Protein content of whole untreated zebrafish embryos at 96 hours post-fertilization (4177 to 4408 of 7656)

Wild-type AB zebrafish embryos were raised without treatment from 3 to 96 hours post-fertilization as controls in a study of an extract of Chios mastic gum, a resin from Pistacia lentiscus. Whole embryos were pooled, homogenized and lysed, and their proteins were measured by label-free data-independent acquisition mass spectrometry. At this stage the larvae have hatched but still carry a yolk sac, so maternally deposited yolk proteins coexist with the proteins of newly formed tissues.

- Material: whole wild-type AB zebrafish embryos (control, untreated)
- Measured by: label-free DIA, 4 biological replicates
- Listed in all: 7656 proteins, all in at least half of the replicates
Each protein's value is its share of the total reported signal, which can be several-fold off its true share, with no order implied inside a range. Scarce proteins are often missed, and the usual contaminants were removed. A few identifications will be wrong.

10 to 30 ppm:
Gene,Description
acsl1,Long-chain-fatty-acid--CoA ligase
acy1,N-acyl-aliphatic-L-amino acid amidohydrolase
agxtl,Alanine--glyoxylate aminotransferase
ampd2a,AMP deaminase
ampd2b,AMP deaminase
apod,Apolipoprotein D
arhgap5,Rho GTPase-activating protein 5
bat2,Proline-rich coiled-coil 2A
bcas2,Pre-mRNA-splicing factor SPF27
bcas3,Breast carcinoma-amplified sequence 3 isoform X3
bmi1b/bmi1a,Polycomb complex protein BMI-1-B
c6orf55,Vacuolar protein sorting-associated protein VTA1 homolog isoform X1
cant1,Calcium-activated nucleotidase 1a
cant1b,Calcium activated nucleotidase 1b isoform X1
ccbl1,Kynurenine aminotransferase 1
ccdc102a,Coiled-coil domain-containing protein 102A
ccdc25,Coiled-coil domain-containing protein 25
ccdc49,CWC25 spliceosome-associated protein homolog
cdk2ap1,Cyclin-dependent kinase 2-associated protein 1
cdkal1,Threonylcarbamoyladenosine tRNA methylthiotransferase
chunp6913,RNA helicase
ck2,"Casein kinase 2, alpha prime polypeptide a"
col4a3bpb,Collagen type IV alpha-3-binding protein isoform X1
coq5,"2-methoxy-6-polyprenyl-1,4-benzoquinol methylase, mitochondrial"
cpt1al,carnitine O-palmitoyltransferase
cspg5a,Chondroitin sulfate proteoglycan 5 isoform X1
ctif,CBP80/20-dependent translation initiation factor
ctssb.1,"Cathepsin S, b.1"
cyp8b1.1,"Cytochrome P450, family 8, subfamily B, polypeptide 1"
dazap1,DAZ-associated protein 1 isoform X1
dnaja,DnaJ homolog subfamily A member 1
dpcd,Protein DPCD
dst,Plectin isoform X1
eff,Ubiquitin-conjugating enzyme E2 D3 isoform X1
efha1,"Calcium uptake protein 2, mitochondrial"
elp5,Elongator complex protein 5
epb41l3a,Band 4.1-like protein 3 isoform X4
fa02g12,Protein FAM192A isoform X1
fa11g10,Ferritin
fam169ab,Soluble lamin-associated protein of 75 kDa
farp2,"FERM, RhoGEF and pleckstrin domain-containing protein 2 isoform X1"
fb23a02,RAS-related
fb77e11,Pbx4 homeodomain protein
fb78a01,non-specific serine/threonine protein kinase
fb96h04,FRA10A-associated CGG repeat 1
fc37e06,Exostosin-like 2
fc52g02,Calcium-binding protein 39-like
fi33e12,Egg envelope glycoprotein-like precursor
fi35f06,Gamma-soluble NSF attachment protein
fj12b07,Geranylgeranyl transferase type-2 subunit beta
fj46f04,"1-phosphatidylinositol 4,5-bisphosphate phosphodiesterase gamma"
fj60e07,Protein sel-1 homolog 1 precursor
foxo4,Forkhead box O4
frem2b,FRAS1 related extracellular matrix 2b precursor
fundc1,FUN14 domain-containing protein 1
fynb/fyna,Tyrosine-protein kinase fynb
G6pt1,Glucose-6-phosphate exchanger SLC37A4
gadd45gip1,Large ribosomal subunit protein mL64
gb:cr929477,Mothers against decapentaplegic homolog
gba2,Non-lysosomal glucosylceramidase
gcdh,Glutaryl-CoA dehydrogenase a
gpaa1,Glycosylphosphatidylinositol anchor attachment 1
grk4,G protein-coupled receptor kinase
gulp1,PTB domain-containing engulfment adapter protein 1
hbx,Hemoglobin zeta
hgsnat,Heparan-alpha-glucosaminide N-acetyltransferase
id:ibd5080,Extracellular matrix protein FRAS1 isoform X1
im:6907446,Ashwin
im:6971267,Snx4 protein
im:7138336,"Protein kinase C binding protein 1, like isoform X1"
im:7144259,Zgc:100868
INTL3,Intelectin 3
ipo11,Importin 11
itgb3.1,Integrin beta
ivns1abpa,Influenza virus NS1A-binding protein homolog A
ivns1abpb,Influenza virus NS1A-binding protein homolog B
jef,HMG box transcription factor Sox9a
kansl3,KAT8 regulatory NSL complex subunit 3
khdc4,KH homology domain-containing protein 4
kiaa0101,PCNA-associated factor
kmo,Kynurenine 3-monooxygenase
leg1a,Protein leg1a
letmd1,LETM1 domain-containing protein 1 isoform X1
LGIa,LGIa
limd2,LIM domain-containing protein 2 isoform X1
LOC100149007,Zinc finger protein 319-like
LOC100535760,Uncharacterized protein
LOC100536187,Coiled-coil domain-containing protein 134
LOC101883343,Afadin-like
LOC101884909,Calcium/calmodulin-dependent protein kinase kinase 2-like
LOC103910773,Oocyte zinc finger protein XlCOF6-like
LOC572703,Acidic fibroblast growth factor intracellular-binding protein B isoform X1
lrrc20,Leucine-rich repeat-containing protein 20 isoform X1
lrrc40,Leucine-rich repeat-containing protein 40
mark1,non-specific serine/threonine protein kinase
mau2,MAU2 chromatid cohesion factor homolog
max,Protein max
mbpa,Myelin basic protein
mg:cb01g09,Mitofusin-2
MGC162288,Kinesin light chain
mgst1,glutathione transferase
mink1,Misshapen-like kinase 1 isoform X1
mms19,MMS19 nucleotide excision repair protein homolog
mon2,Protein MON2 homolog
mprip,Myosin phosphatase Rho-interacting protein isoform X1
mrps35,Small ribosomal subunit protein mS35
myo9b,Myosin IXb
myst2,histone acetyltransferase
myt1a,Myelin transcription factor 1
ncor1,Nuclear receptor corepressor 1 isoform X1
ndufv3,"NADH dehydrogenase [ubiquinone] flavoprotein 3, mitochondrial"
ngly1,Peptide-N(4)-(N-acetyl-beta-glucosaminyl)asparagine amidase
nol4la,Nucleolar protein 4-like isoform X1
nop9,NOP9 nucleolar protein
p4ha1,procollagen-proline 4-dioxygenase
P5436,UPF0696 protein C11orf68 homolog
pacsin1b,Protein kinase C and casein kinase substrate in neurons protein 1
patl1,Protein PAT1 homolog 1
pdcd10b/pdcd10a,Programmed cell death protein 10-B
PDIP38,"Polymerase (DNA-directed), delta-interacting protein 2"
phkb,Phosphorylase b kinase regulatory subunit
phldb1b,Pleckstrin homology-like domain family B member 1 isoform X1
ppp6r2b,"Protein phosphatase 6, regulatory subunit 2b"
psmg2,Proteasome assembly chaperone 2
rab11fip2,RAB11 family-interacting protein 2 (class I)
rab3gap1,Rab3 GTPase-activating protein catalytic subunit
rab43,ISY1-splicing factor homolog
rabgap1l,Rab GTPase-activating protein 1-like
ranbp9,Ran-binding protein 9
rapgef2,Rap guanine nucleotide exchange factor 2 isoform X1
rbm27,RNA-binding motif protein 27
rbm42,RNA-binding protein 42
rbpms2a,"RNA-binding protein, mRNA-processing factor 2a"
rnaseh2b,Ribonuclease H2 subunit B
rock2,Rho-associated protein kinase
rpz,Protein rapunzel
sb:eu508,Signal transducer and activator of transcription
scg10,Stathmin
sdr16c5,Epidermal retinol dehydrogenase 2
sec6l1,Exocyst complex component 3
serpinh2,"Serine (Or cysteine) peptidase inhibitor, clade H, member 2 precursor"
sh3gl2b,SH3-domain GRB2-like 2-like
si:ch1073-219n12.1,Neurabin-1 isoform X1
si:ch1073-340i21.1,Mediator of RNA polymerase II transcription subunit 19a-like isoform X1
si:ch1073-340i21.1,Mediator of RNA polymerase II transcription subunit 19a-like isoform X1
si:ch211-105c13.3,Si:ch211-105c13.3
si:ch211-127h20.1,Anaphase-promoting complex subunit 7
si:ch211-195b11.3,Pancreatic secretory trypsin inhibitor-like precursor
si:ch211-220f12.1,FERM domain-containing protein 4A isoform X1
si:ch211-51l3.4,Ubiquinone biosynthesis protein
si:ch73-15j19.1,B-cell CLL/lymphoma 9 protein isoform X1
si:ch73-6k16.1,Coiled-coil domain-containing protein 50 isoform X1
si:dkey-10f23.2,Si:dkey-10f23.2
si:dkey-125i10.3,Enolase-phosphatase E1 isoform X1
si:dkey-155d18.2,Myotubularin-related protein 9
si:dkey-172m14.1,Arrestin domain containing 3-like
si:dkey-6n6.6,Paired amphipathic helix protein Sin3b
si:dkey-74k8.3,Si:dkey-74k8.3
si:dkeyp-24a7.1,Vacuolar protein sorting-associated protein 72 homolog
si:dkeyp-86b9.1,"Dynein heavy chain 10, axonemal"
si:dkeyp-98c11.2,DNA polymerase epsilon catalytic subunit
slc25a18,Mitochondrial glutamate carrier 1
slc7a6os,Probable RNA polymerase II nuclear localization protein SLC7A6OS
slc9a1a,Sodium/hydrogen exchanger
slit2,Slit homolog 2 protein isoform X1
srcap,Helicase SRCAP isoform X1
stard10,START domain containing 10
stx3a,Syntaxin-3 isoform X1
surf2,Surfeit locus protein 2
synj1,phosphoinositide 5-phosphatase
synpo2la,Synaptopodin 2-like a
taf1,Transcription initiation factor TFIID subunit
tatdn1,Deoxyribonuclease TATDN1
tbrg4,Protein TBRG4
tenm1,Teneurin-1 isoform X1
tfcp2,Alpha-globin transcription factor CP2 isoform X1
tmem106b,Transmembrane protein 106B
tmem55ba,"Type I phosphatidylinositol 4,5-bisphosphate 4-phosphatase-A"
tor,Serine/threonine-protein kinase TOR
tpd52l2a,Tumor protein D52-like 2a isoform X1
trappc1,Trafficking protein particle complex subunit
trappc10,trafficking protein particle complex subunit 10
ttyh3b,Protein tweety homolog 3
tusc3,Tumor suppressor candidate 3 isoform X1
Ugt2b3,UDP-glucuronosyltransferase
usp19,Ubiquitin carboxyl-terminal hydrolase 19 isoform X1
washc5,WASH complex subunit 5
wdr37,WD repeat-containing protein 37 isoform X1
wu:fb02a09,Alpha-L-fucosidase
wu:fb09b11,Transmembrane emp24 domain-containing protein 3 precursor
wu:fb11c10,Protein TFG
wu:fb54e11,60S ribosomal protein L7-like 1
wu:fb62f06,Angiotensinogen
wu:fc23c07,HBS1-like protein
wu:fc44c08,ARP6 actin-related protein 6 homolog (Yeast)
wu:fc55b04,Stromal cell-derived factor 2-like 1
wu:fi40d03,Peptidyl-prolyl cis-trans isomerase
wu:fj84g10,"RAB7b, member RAS oncogene family"
zfr2,Zinc finger RNA-binding protein isoform X1
zgc:100937,"Abhydrolase domain-containing 17B, depalmitoylase"
zgc:101581,Eukaryotic translation initiation factor 4E
zgc:101869,AP-3 complex subunit sigma-1
zgc:103551,Large ribosomal subunit protein bL17m
zgc:109895,Vesicle transport through interaction with t-SNAREs 1A
zgc:110077,Glutamine-rich 1
zgc:110319,"NFU1 iron-sulfur cluster scaffold homolog, mitochondrial"
zgc:112271,BolA-like protein 2
zgc:112436,Gna13a protein
zgc:112501,DNA-directed RNA polymerase I subunit RPA49
zgc:113200,Lysosomal acid phosphatase precursor
zgc:114080,"RAB33B, member RAS oncogene family a"
zgc:158327,Nesprin-3
zgc:171911,Large ribosomal subunit protein uL22m
zgc:198416,ELKS/RAB6-interacting/CAST family member 1a
zgc:55603,"Protein phosphatase 4, regulatory subunit 1"
zgc:55655,CAAX prenyl protease
zgc:55876,Serine and arginine-rich-splicing factor 2b
zgc:56571,Mitotic arrest deficient 1-like 1
zgc:77512,"Eukaryotic translation initiation factor 2B, subunit 2 beta"
zgc:85715,Mitochondrial import receptor subunit TOM40 homolog
zgc:85777,Acyl-CoA dehydrogenase-like
zgc:92259,Nucleoporin 37
zgc:92360,Uncharacterized protein LOC436988
zgc:92465,"Complement component 8, alpha polypeptide"
zgc:92607,Acyl carrier protein
zgc:92732,Glycine cleavage system H protein
zgc:92778,Pirin
zgc:92795,AP-3 complex subunit sigma-2
zgc:92903,Thioredoxin
zmym2,Zinc finger MYM-type protein 2 isoform X1
znf503,Zinc finger protein 503
znf622,Zinc finger protein 622